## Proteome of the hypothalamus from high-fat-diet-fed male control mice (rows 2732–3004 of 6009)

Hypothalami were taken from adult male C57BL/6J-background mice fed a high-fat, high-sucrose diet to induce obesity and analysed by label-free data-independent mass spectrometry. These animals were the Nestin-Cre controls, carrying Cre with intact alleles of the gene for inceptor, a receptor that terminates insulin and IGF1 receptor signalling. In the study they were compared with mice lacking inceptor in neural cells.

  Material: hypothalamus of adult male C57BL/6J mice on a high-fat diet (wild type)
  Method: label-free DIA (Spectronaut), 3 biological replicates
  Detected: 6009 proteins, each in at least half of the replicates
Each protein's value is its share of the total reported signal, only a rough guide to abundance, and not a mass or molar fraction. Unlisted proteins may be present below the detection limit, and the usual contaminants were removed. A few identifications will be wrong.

| Gene | Protein id | Protein | Share (ppm) | Seen in |
| --- | --- | --- | --- | --- |
| Ankrd55 | Q8BLD6 | Ankyrin repeat domain-containing protein 55 | 24 | 3/3 |
| Ears2 | Q9CXJ1 | Nondiscriminating glutamyl-tRNA synthetase EARS2, mitochondrial | 24 | 3/3 |
| Prmt1 | Q9JIF0 | Protein arginine N-methyltransferase 1 | 24 | 3/3 |
| Mpp3 | Q6XE40 | Isoform of O88910, MAGUK p55 subfamily member 3 | 24 | 3/3 |
| Hmgcl | P38060 | Hydroxymethylglutaryl-CoA lyase, mitochondrial | 24 | 3/3 |
| Osbpl8 | B9EJ86 | Oxysterol-binding protein-related protein 8 | 24 | 3/3 |
| Sf3a2 | G3UVU2 | Isoform of Q62203, Splicing factor 3A subunit 2 | 24 | 3/3 |
| Mrpl12 | Q9DB15 | Large ribosomal subunit protein bL12m | 24 | 3/3 |
| Frrs1l | B1AXV0 | DOMON domain-containing protein FRRS1L | 24 | 3/3 |
| Nub1 | P54729 | NEDD8 ultimate buster 1 | 24 | 3/3 |
| Gtpbp1 | O08582 | GTP-binding protein 1 | 24 | 3/3 |
| Usp32 | F8VPZ3 | Ubiquitin carboxyl-terminal hydrolase 32 | 24 | 3/3 |
| Capn5 | O08688 | Calpain-5 | 24 | 3/3 |
| Trio | Q0KL02 | Triple functional domain protein | 24 | 3/3 |
| Ergic3 | Q9CQE7 | Endoplasmic reticulum-Golgi intermediate compartment protein 3 | 24 | 3/3 |
| Srsf11 | E9Q6E5 | RRM domain-containing protein | 24 | 3/3 |
| Dad1 | P61804 | Dolichyl-diphosphooligosaccharide--protein glycosyltransferase subunit DAD1 | 24 | 3/3 |
| Tmem222 | Q8BVA2 | Transmembrane protein 222 | 24 | 3/3 |
| Rgs10 | Q9CQE5 | Regulator of G-protein signaling 10 | 24 | 3/3 |
| Rab8a | P55258 | Ras-related protein Rab-8A | 24 | 3/3 |
| Cnnm3 | Q32NY4 | Metal transporter CNNM3 | 24 | 3/3 |
| Bloc1s2 | Q9CWG9 | Biogenesis of lysosome-related organelles complex 1 subunit 2 | 23 | 3/3 |
| Agxt2 | Q3UEG6 | Alanine--glyoxylate aminotransferase 2, mitochondrial | 23 | 2/3 |
| Pycr2 | Q922Q4 | Pyrroline-5-carboxylate reductase 2 | 23 | 3/3 |
| Specc1 | A0A0J9YTU3 | Isoform of Q5SXY1, Calponin-homology (CH) domain-containing protein | 23 | 3/3 |
| Samhd1 | Q60710 | Deoxynucleoside triphosphate triphosphohydrolase SAMHD1 | 23 | 3/3 |
| Slc22a17 | A0A2I3BQG7 | Isoform of Q9D9E0, MFS domain-containing protein | 23 | 3/3 |
| Psmd12 | Q9D8W5 | 26S proteasome non-ATPase regulatory subunit 12 | 23 | 3/3 |
| Me1 | P06801 | NADP-dependent malic enzyme | 23 | 3/3 |
| Pum1 | Q80U78 | Pumilio homolog 1 | 23 | 3/3 |
| Tnpo2 | E9PV58 | Isoform of Q99LG2, Importin N-terminal domain-containing protein | 23 | 3/3 |
| Snrpc | Q62241 | U1 small nuclear ribonucleoprotein C | 23 | 3/3 |
| Mpdu1 | Q9R0Q9 | Mannose-P-dolichol utilization defect 1 protein | 23 | 3/3 |
| Snx30 | Q8CE50 | Sorting nexin-30 | 23 | 3/3 |
| Vtn | P29788 | Vitronectin | 23 | 3/3 |
| Srp54 | P14576 | Signal recognition particle subunit SRP54 | 23 | 3/3 |
| Skic8 | Q9ERF3 | Superkiller complex protein 8 | 23 | 3/3 |
| Cbs | Q91WT9 | Cystathionine beta-synthase | 23 | 3/3 |
| Clybl | Q8R4N0 | Citramalyl-CoA lyase, mitochondrial | 23 | 3/3 |
| Taok1 | Q5F2E8 | Serine/threonine-protein kinase TAO1 | 23 | 3/3 |
| Cntnap4 | Q99P47 | Contactin-associated protein-like 4 | 23 | 3/3 |
| Pitpnm3 | Q3UHE1 | Membrane-associated phosphatidylinositol transfer protein 3 | 23 | 3/3 |
| Pick1 | Q62083 | PRKCA-binding protein | 23 | 3/3 |
| Gne | Q91WG8 | Bifunctional UDP-N-acetylglucosamine 2-epimerase/N-acetylmannosamine kinase | 23 | 3/3 |
| Slc35g2 | D3YVE8 | Solute carrier family 35 member G2 | 23 | 3/3 |
| Trip12 | G5E870 | E3 ubiquitin-protein ligase TRIP12 | 23 | 3/3 |
| Fxr2 | Q6P5B5 | Isoform of Q9WVR4, Fragile X mental retardation syndrome-related protein 2 | 23 | 3/3 |
| Yes1 | Q04736 | Tyrosine-protein kinase Yes | 23 | 3/3 |
| Vps16 | Q920Q4 | Vacuolar protein sorting-associated protein 16 homolog | 23 | 3/3 |
| Mrpl17 | Q9D8P4 | Large ribosomal subunit protein bL17m | 23 | 3/3 |
| Rhot2 | Q8JZN7 | Mitochondrial Rho GTPase 2 | 23 | 3/3 |
| Mtfr1l | Q9CWE0 | Mitochondrial fission regulator 1-like | 23 | 3/3 |
| Nr1i3 | O35627 | Nuclear receptor subfamily 1 group I member 3 | 23 | 3/3 |
| Shank3 | Q4ACU6 | SH3 and multiple ankyrin repeat domains protein 3 | 23 | 3/3 |
| Nup155 | Q99P88 | Nuclear pore complex protein Nup155 | 23 | 3/3 |
| Ktn1 | A0A087WNW3 | Isoform of Q61595, Rib_recp_KP_reg domain-containing protein | 23 | 3/3 |
| Rprd1b | Q9CSU0 | Regulation of nuclear pre-mRNA domain-containing protein 1B | 23 | 3/3 |
| Nt5dc3 | Q3UHB1 | 5'-nucleotidase domain-containing protein 3 | 23 | 3/3 |
| Abhd17b | Q7M759 | Alpha/beta hydrolase domain-containing protein 17B | 23 | 3/3 |
| Kpna6 | O35345 | Importin subunit alpha-7 | 23 | 3/3 |
| Smarce1 | O54941 | SWI/SNF-related matrix-associated actin-dependent regulator of chromatin subfamily E member 1 | 23 | 3/3 |
| Rit2 | P70425 | GTP-binding protein Rit2 | 23 | 3/3 |
| Hbb-y | P02104 | Hemoglobin subunit epsilon-Y2 | 23 | 3/3 |
| Snx6 | Q6P8X1 | Sorting nexin-6 | 23 | 3/3 |
| Maip1 | Q8BHE8 | m-AAA protease-interacting protein 1, mitochondrial | 23 | 3/3 |
| Habp2 | Q8K0D2 | Factor VII-activating protease | 23 | 3/3 |
| Nudcd1 | Q6PIP5 | NudC domain-containing protein 1 | 23 | 3/3 |
| Bmpr2 | O35607 | Bone morphogenetic protein receptor type-2 | 23 | 3/3 |
| Rbx1 | P62878 | E3 ubiquitin-protein ligase RBX1 | 23 | 3/3 |
| Amfr | Q9R049 | E3 ubiquitin-protein ligase AMFR | 23 | 3/3 |
| Pofut2 | Q8VHI3 | GDP-fucose protein O-fucosyltransferase 2 | 23 | 3/3 |
| Ankib1 | Q6ZPS6 | Ankyrin repeat and IBR domain-containing protein 1 | 23 | 3/3 |
| Dnajb1 | Q9QYJ3 | DnaJ homolog subfamily B member 1 | 23 | 3/3 |
| Inpp5j | P59644 | Phosphatidylinositol 4,5-bisphosphate 5-phosphatase A | 23 | 3/3 |
| Uba2 | Q9Z1F9 | SUMO-activating enzyme subunit 2 | 23 | 3/3 |
| Vamp7 | P70280 | Vesicle-associated membrane protein 7 | 23 | 3/3 |
| Csnk1g2 | Q8BVP5 | Casein kinase I isoform gamma-2 | 23 | 3/3 |
| Mpp1 | P70290 | 55 kDa erythrocyte membrane protein | 23 | 3/3 |
| Mb21d2 | D3Z742 | Isoform of Q8C525, Protein MB21D2 | 23 | 3/3 |
| Cherp | Q8CGZ0 | Calcium homeostasis endoplasmic reticulum protein | 23 | 3/3 |
| Snx15 | Q91WE1 | Sorting nexin-15 | 23 | 3/3 |
| Eif5b | Q05D44 | Eukaryotic translation initiation factor 5B | 23 | 3/3 |
| Pdyn | O35852 | Isoform of O35417, Alpha-neoendorphin | 23 | 3/3 |
| QNG1 | G3X8U3 | Queuosine 5'-phosphate N-glycosylase/hydrolase | 23 | 3/3 |
| Fam120c | Q8C3F2 | Constitutive coactivator of PPAR-gamma-like protein 2 | 23 | 3/3 |
| Inpp5a | Q7TNC9 | Inositol polyphosphate-5-phosphatase A | 23 | 3/3 |
| Sacs | Q9JLC8 | Sacsin | 23 | 3/3 |
| Uba6 | Q8C7R4 | Ubiquitin-like modifier-activating enzyme 6 | 23 | 3/3 |
| Smcr8 | Q3UMB5 | Guanine nucleotide exchange protein SMCR8 | 23 | 3/3 |
| Lamb2 | Q61292 | Laminin subunit beta-2 | 23 | 3/3 |
| Lingo1 | Q9D1T0 | Leucine-rich repeat and immunoglobulin-like domain-containing nogo receptor-interacting protein 1 | 23 | 3/3 |
| Pkn1 | P70268 | Serine/threonine-protein kinase N1 | 23 | 3/3 |
| Cpne7 | Q0VE82 | Copine-7 | 23 | 3/3 |
| Epha4 | Q03137 | Ephrin type-A receptor 4 | 22 | 3/3 |
| Ampd3 | O08739 | AMP deaminase 3 | 22 | 3/3 |
| Sco1 | Q5SUC9 | Protein SCO1 homolog, mitochondrial | 22 | 3/3 |
| Plbd2 | Q3TCN2 | Putative phospholipase B-like 2 | 22 | 3/3 |
| Cyp51a1 | Q8K0C4 | Lanosterol 14-alpha demethylase | 22 | 3/3 |
| Acbd3 | Q8BMP6 | Golgi resident protein GCP60 | 22 | 3/3 |
| Hcrt | O55241 | Hypocretin neuropeptide precursor | 22 | 3/3 |
| Fga | E9PV24 | Fibrinogen alpha chain | 22 | 3/3 |
| Eftud2 | O08810 | 116 kDa U5 small nuclear ribonucleoprotein component | 22 | 3/3 |
| Celf2 | Q9Z0H4 | CUGBP Elav-like family member 2 | 22 | 3/3 |
| Cacng8 | Q8VHW2 | Voltage-dependent calcium channel gamma-8 subunit | 22 | 3/3 |
| Heatr5b | Q8C547 | HEAT repeat-containing protein 5B | 22 | 3/3 |
| Ddah2 | Q99LD8 | Putative hydrolase DDAH2 | 22 | 3/3 |
| Atg7 | Q9D906 | Ubiquitin-like modifier-activating enzyme ATG7 | 22 | 3/3 |
| Tacc2 | E9Q8T1 | Isoform of Q9JJG0, TACC_C domain-containing protein | 22 | 3/3 |
| Spred1 | Q924S8 | Sprouty-related, EVH1 domain-containing protein 1 | 22 | 3/3 |
| Ccdc93 | Q7TQK5 | Coiled-coil domain-containing protein 93 | 22 | 3/3 |
| Dkc1 | Q9ESX5 | H/ACA ribonucleoprotein complex subunit DKC1 | 22 | 3/3 |
| Arfip1 | G5E8V9 | Arfaptin-1 | 22 | 3/3 |
| Rab24 | P35290 | Ras-related protein Rab-24 | 22 | 3/3 |
| Fmn2 | Q9JL04 | Formin-2 | 22 | 3/3 |
| Nucb2 | P81117 | Nucleobindin-2 | 22 | 3/3 |
| Cplx1 | P63040 | Complexin-1 | 22 | 3/3 |
| Nop58 | Q6DFW4 | Nucleolar protein 58 | 22 | 3/3 |
| Borcs7 | Q9CRC6 | BLOC-1-related complex subunit 7 | 22 | 3/3 |
| Eea1 | Q8BL66 | Early endosome antigen 1 | 22 | 3/3 |
| Fam3c | Q91VU0 | Protein FAM3C | 22 | 3/3 |
| Fam114a2 | Q8VE88 | Protein FAM114A2 | 22 | 3/3 |
| Hlcs | Q920N2 | Biotin--protein ligase | 22 | 3/3 |
| Myl9 | Q9CQ19 | Myosin regulatory light polypeptide 9 | 22 | 3/3 |
| Rps6kb1 | Q8BSK8 | Ribosomal protein S6 kinase beta-1 | 22 | 3/3 |
| Pym1 | Q8CHP5 | Partner of Y14 and mago | 22 | 3/3 |
| Urod | P70697 | Uroporphyrinogen decarboxylase | 22 | 3/3 |
| Prph | P15331 | Peripherin | 22 | 3/3 |
| Gss | P51855 | Glutathione synthetase | 22 | 3/3 |
| Pitpnb | P53811 | Phosphatidylinositol transfer protein beta isoform | 22 | 3/3 |
| Rabl6 | Q5U3K5 | Rab-like protein 6 | 22 | 3/3 |
| Galk1 | Q9R0N0 | Galactokinase | 22 | 3/3 |
| Dnajb6 | O54946 | DnaJ homolog subfamily B member 6 | 22 | 3/3 |
| Ppil1 | Q9D0W5 | Peptidyl-prolyl cis-trans isomerase-like 1 | 22 | 3/3 |
| Plcl2 | Q8K394 | Inactive phospholipase C-like protein 2 | 22 | 3/3 |
| Ctbp2 | P56546 | C-terminal-binding protein 2 | 22 | 3/3 |
| Gnpda1 | O88958 | Glucosamine-6-phosphate deaminase 1 | 22 | 3/3 |
| Hars2 | Q99KK9 | Histidine--tRNA ligase, mitochondrial | 22 | 3/3 |
| Snx18 | Q8C788 | Isoform of Q91ZR2, Sorting nexin | 22 | 3/3 |
| Mfsd4a | Q6PDC8 | Major facilitator superfamily domain-containing protein 4A | 22 | 3/3 |
| Stoml2 | Q99JB2 | Stomatin-like protein 2, mitochondrial | 22 | 3/3 |
| Ptprn2 | P80560 | Receptor-type tyrosine-protein phosphatase N2 | 22 | 3/3 |
| Pigt | Q8BXQ2 | GPI-anchor transamidase component PIGT | 22 | 3/3 |
| Apoc2 | Q05020 | Apolipoprotein C-II | 22 | 3/3 |
| Kidins220 | A0A1Y7VME9 | Isoform of E9Q9B7, ANK_REP_REGION domain-containing protein | 22 | 3/3 |
| Hnrnph3 | D3Z3N4 | Heterogeneous nuclear ribonucleoprotein H3 | 22 | 3/3 |
| Cyth2 | P63034 | Cytohesin-2 | 22 | 3/3 |
| Lsm6 | P62313 | U6 snRNA-associated Sm-like protein LSm6 | 22 | 3/3 |
| Arhgap32 | Q811P8 | Rho GTPase-activating protein 32 | 22 | 3/3 |
| Cracd | Q5PR69 | Capping protein-inhibiting regulator of actin dynamics | 22 | 3/3 |
| Cdc5l | Q6A068 | Cell division cycle 5-like protein | 22 | 3/3 |
| Pex14 | Q9R0A0 | Peroxisomal membrane protein PEX14 | 22 | 3/3 |
| Lsm4 | Q9QXA5 | U6 snRNA-associated Sm-like protein LSm4 | 22 | 3/3 |
| Psmb8 | P28063 | Proteasome subunit beta type-8 | 22 | 3/3 |
| Dnlz | Q9D113 | DNL-type zinc finger protein | 22 | 3/3 |
| Parp12 | Q8BZ20 | Protein mono-ADP-ribosyltransferase PARP12 | 22 | 3/3 |
| Rab27a | Q9ERI2 | Ras-related protein Rab-27A | 22 | 3/3 |
| Mindy2 | Q6PDI6 | Ubiquitin carboxyl-terminal hydrolase MINDY-2 | 22 | 3/3 |
| Nt5c2 | Q3V1L4 | Cytosolic purine 5'-nucleotidase | 22 | 3/3 |
| Tigar | Q8BZA9 | Fructose-2,6-bisphosphatase TIGAR | 22 | 3/3 |
| Mtarc2 | Q922Q1 | Mitochondrial amidoxime reducing component 2 | 22 | 3/3 |
| Hectd3 | Q3U487 | E3 ubiquitin-protein ligase HECTD3 | 22 | 3/3 |
| Spire1 | A0A5H1ZRL1 | Isoform of Q52KF3, KIND domain-containing protein | 22 | 3/3 |
| Tk2 | Q9R088 | Thymidine kinase 2, mitochondrial | 22 | 3/3 |
| Grb10 | Q60760 | Growth factor receptor-bound protein 10 | 22 | 3/3 |
| Abhd4 | Q8VD66 | (Lyso)-N-acylphosphatidylethanolamine lipase | 22 | 3/3 |
| Rundc3b | Q6PDC0 | RUN domain-containing protein 3B | 21 | 3/3 |
| Eml1 | Q05BC3 | Echinoderm microtubule-associated protein-like 1 | 21 | 3/3 |
| Sf3b6 | P59708 | Splicing factor 3B subunit 6 | 21 | 3/3 |
| Stat1 | P42225 | Signal transducer and activator of transcription 1 | 21 | 3/3 |
| Ttc39c | Q8VE09 | Tetratricopeptide repeat protein 39C | 21 | 3/3 |
| Fkbp1b | Q9Z2I2 | Peptidyl-prolyl cis-trans isomerase FKBP1B | 21 | 3/3 |
| Grpel1 | Q99LP6 | GrpE protein homolog 1, mitochondrial | 21 | 3/3 |
| Rtn4rl2 | Q7M6Z0 | Reticulon-4 receptor-like 2 | 21 | 3/3 |
| Actr3b | Q641P0 | Actin-related protein 3B | 21 | 3/3 |
| Eif2s2 | Q99L45 | Eukaryotic translation initiation factor 2 subunit 2 | 21 | 3/3 |
| Uba3 | Q8C878 | NEDD8-activating enzyme E1 catalytic subunit | 21 | 3/3 |
| Qpct | Q9CYK2 | Glutaminyl-peptide cyclotransferase | 21 | 3/3 |
| Idi1 | P58044 | Isopentenyl-diphosphate Delta-isomerase 1 | 21 | 3/3 |
| Tamm41 | Q3TUH1 | Phosphatidate cytidylyltransferase, mitochondrial | 21 | 3/3 |
| Adss1 | P28650 | Adenylosuccinate synthetase isozyme 1 | 21 | 3/3 |
| Ube2r2 | Q6ZWZ2 | Ubiquitin-conjugating enzyme E2 R2 | 21 | 3/3 |
| Nudcd2 | Q9CQ48 | NudC domain-containing protein 2 | 21 | 3/3 |
| Csnk2a1 | Q60737 | Casein kinase II subunit alpha | 21 | 3/3 |
| Homer2 | Q9QWW1 | Homer protein homolog 2 | 21 | 3/3 |
| Aamdc | Q8R0P4 | Mth938 domain-containing protein | 21 | 3/3 |
| Mapda | Q80SY6 | N6-Methyl-AMP deaminase | 21 | 3/3 |
| Akap9 | E9QQ10 | Isoform of Q70FJ1, PACT_coil_coil domain-containing protein | 21 | 3/3 |
| Prpf4 | Q9DAW6 | U4/U6 small nuclear ribonucleoprotein Prp4 | 21 | 3/3 |
| Rtn4r | Q99PI8 | Reticulon-4 receptor | 21 | 3/3 |
| Bag2 | Q91YN9 | BAG family molecular chaperone regulator 2 | 21 | 3/3 |
| Ndufaf2 | Q59J78 | NADH dehydrogenase [ubiquinone] 1 alpha subcomplex assembly factor 2 | 21 | 3/3 |
| Aspscr1 | Q8VBT9 | Tether containing UBX domain for GLUT4 | 21 | 3/3 |
| Ppox | P51175 | Protoporphyrinogen oxidase | 21 | 3/3 |
| Stat3 | P42227 | Signal transducer and activator of transcription 3 | 21 | 3/3 |
| Efl1 | Q8C0D5 | Elongation factor-like GTPase 1 | 21 | 3/3 |
| Tomm5 | B1AXP6 | Mitochondrial import receptor subunit TOM5 homolog | 21 | 3/3 |
| Map3k10 | Q66L42 | Mitogen-activated protein kinase kinase kinase 10 | 21 | 3/3 |
| Vps13a | Q5H8C4 | Intermembrane lipid transfer protein VPS13A | 21 | 3/3 |
| Fam210b | Q9D8B6 | Protein FAM210B, mitochondrial | 21 | 3/3 |
| Gtf2i | Q9ESZ8 | General transcription factor II-I | 21 | 3/3 |
| Sec24c | A0A286YDI8 | Isoform of G3X972, Sec24-related gene family, member C (S. cerevisiae) | 21 | 3/3 |
| Rab12 | P35283 | Ras-related protein Rab-12 | 21 | 3/3 |
| Tm9sf2 | P58021 | Transmembrane 9 superfamily member 2 | 21 | 3/3 |
| Stxbp5 | Q8K400 | Syntaxin-binding protein 5 | 21 | 3/3 |
| Prmt5 | A0A0R4J049 | Isoform of Q8CIG8, Protein arginine N-methyltransferase 5 | 21 | 3/3 |
| Pycr3 | Q9DCC4 | Pyrroline-5-carboxylate reductase 3 | 21 | 3/3 |
| Syt12 | Q920N7 | Synaptotagmin-12 | 21 | 3/3 |
| Tmx2 | Q9D710 | Thioredoxin-related transmembrane protein 2 | 21 | 3/3 |
| Ngef | Q8CHT1 | Ephexin-1 | 21 | 3/3 |
| Eefsec | Q9JHW4 | Selenocysteine-specific elongation factor | 21 | 3/3 |
| Miga2 | Q8BK03 | Mitoguardin 2 | 21 | 3/3 |
| Smarca1 | Q6PGB8 | SWI/SNF-related matrix-associated actin-dependent regulator of chromatin subfamily A member 1 | 21 | 3/3 |
| Ptpmt1 | Q66GT5 | Phosphatidylglycerophosphatase and protein-tyrosine phosphatase 1 | 21 | 3/3 |
| Eps15 | P42567 | Epidermal growth factor receptor substrate 15 | 21 | 3/3 |
| Atp13a1 | Q9EPE9 | Endoplasmic reticulum transmembrane helix translocase | 21 | 3/3 |
| Synpr | Q8BGN8 | Synaptoporin | 21 | 3/3 |
| Cnot4 | Q8BT14 | CCR4-NOT transcription complex subunit 4 | 21 | 3/3 |
| Aig1 | Q9D8B1 | Androgen-induced gene 1 protein | 21 | 3/3 |
| C3 | P01027 | Complement C3 | 21 | 3/3 |
| Ncln | Q8VCM8 | BOS complex subunit NCLN | 21 | 3/3 |
| Ilkap | Q8R0F6 | Integrin-linked kinase-associated serine/threonine phosphatase 2C | 21 | 3/3 |
| Atp9a | O70228 | Probable phospholipid-transporting ATPase IIA | 21 | 3/3 |
| Mrps22 | Q9CXW2 | Small ribosomal subunit protein mS22 | 21 | 3/3 |
| Adcy6 | Q01341 | Adenylate cyclase type 6 | 21 | 3/3 |
| Mrps27 | Q8BK72 | Small ribosomal subunit protein mS27 | 21 | 3/3 |
| Evi5l | H3BKQ3 | Rab-GAP TBC domain-containing protein | 21 | 3/3 |
| Pi4kb | Q8BKC8 | Phosphatidylinositol 4-kinase beta | 21 | 3/3 |
| Tspan7 | Q62283 | Tetraspanin-7 | 21 | 3/3 |
| Cdc42bpa | Q3UU96 | Serine/threonine-protein kinase MRCK alpha | 21 | 3/3 |
| Scyl2 | Q8CFE4 | SCY1-like protein 2 | 21 | 3/3 |
| Begain | Q68EF6 | Brain-enriched guanylate kinase-associated protein | 21 | 3/3 |
| Tsc2 | A0A2I3BPP1 | Isoform of Q61037, Rap-GAP domain-containing protein | 21 | 3/3 |
| Tmem201 | A2A8U2 | Transmembrane protein 201 | 21 | 3/3 |
| Rftn1 | Q6A0D4 | Raftlin | 21 | 3/3 |
| 2310009B15Rik | D3Z1T2 | Isoform of A0A0A6YWI4, RIKEN cDNA 2310009B15 gene | 21 | 3/3 |
| Grin2d | Q03391 | Glutamate receptor ionotropic, NMDA 2D | 21 | 3/3 |
| 2410002F23Rik | A0A087WSJ7 | Isoform of Q3TE80, RIKEN cDNA 2410002F23 gene | 21 | 3/3 |
| Kcnd2 | Q9Z0V2 | A-type voltage-gated potassium channel KCND2 | 21 | 3/3 |
| Cnnm1 | Q0GA42 | Metal transporter CNNM1 | 21 | 3/3 |
| Etnppl | Q8BWU8 | Ethanolamine-phosphate phospho-lyase | 21 | 3/3 |
| Emd | O08579 | Emerin | 21 | 3/3 |
| Enpp2 | Q9R1E6 | Autotaxin | 21 | 3/3 |
| Arih1 | Q9Z1K5 | E3 ubiquitin-protein ligase ARIH1 | 21 | 3/3 |
| Clcn4 | Q61418 | H(+)/Cl(-) exchange transporter 4 | 21 | 3/3 |
| Btf3 | Q64152 | Transcription factor BTF3 | 21 | 3/3 |
| Dctn5 | Q9QZB9 | Dynactin subunit 5 | 21 | 3/3 |
| Atg4b | Q8BGE6 | Cysteine protease ATG4B | 20 | 3/3 |
| Copg2 | Q9QXK3 | Coatomer subunit gamma-2 | 20 | 3/3 |
| Rab11fip2 | G3XA57 | Rab11 family-interacting protein 2 | 20 | 3/3 |
| Dguok | Q9QX60 | Deoxyguanosine kinase, mitochondrial | 20 | 3/3 |
| Fads2 | Q9Z0R9 | Acyl-CoA 6-desaturase | 20 | 3/3 |
| Gcat | O88986 | 2-amino-3-ketobutyrate coenzyme A ligase, mitochondrial | 20 | 3/3 |
| Pnoc | Q64387 | Prepronociceptin | 20 | 3/3 |
| Gnpat | P98192 | Dihydroxyacetone phosphate acyltransferase | 20 | 3/3 |
| Tpmt | O55060 | Thiopurine S-methyltransferase | 20 | 3/3 |
| Celf1 | P28659 | CUGBP Elav-like family member 1 | 20 | 3/3 |
| Cul4a | Q3TCH7 | Cullin-4A | 20 | 3/3 |
| Eif1ax | Q8BMJ3 | Eukaryotic translation initiation factor 1A, X-chromosomal | 20 | 3/3 |
| Zranb2 | Q9R020 | Zinc finger Ran-binding domain-containing protein 2 | 20 | 3/3 |
| Ehd2 | Q8BH64 | EH domain-containing protein 2 | 20 | 3/3 |
| Mmaa | Q8C7H1 | Methylmalonic aciduria type A homolog, mitochondrial | 20 | 3/3 |
| Nrxn1 | Q9CS84 | Neurexin-1 | 20 | 3/3 |
| Atp6v1g2 | Q9WTT4 | V-type proton ATPase subunit G 2 | 20 | 3/3 |
| Erp44 | Q9D1Q6 | Endoplasmic reticulum resident protein 44 | 20 | 3/3 |
| Pde10a | Q8CA95 | cAMP and cAMP-inhibited cGMP 3',5'-cyclic phosphodiesterase 10A | 20 | 3/3 |
| Cars2 | Q8BYM8 | Probable cysteine--tRNA ligase, mitochondrial | 20 | 3/3 |
| Clpx | Q9JHS4 | ATP-dependent clpX-like chaperone, mitochondrial | 20 | 3/3 |
| Nlgn4l | B0F2B4 | Neuroligin 4-like | 20 | 3/3 |
| Rab23 | P35288 | Ras-related protein Rab-23 | 20 | 3/3 |
| Tbc1d4 | Q8BYJ6 | TBC1 domain family member 4 | 20 | 3/3 |
| Tenm4 | Q3UHK6 | Teneurin-4 | 20 | 3/3 |
| Ckap4 | Q8BMK4 | Cytoskeleton-associated protein 4 | 20 | 3/3 |
| Usp47 | Q8BY87 | Ubiquitin carboxyl-terminal hydrolase 47 | 20 | 3/3 |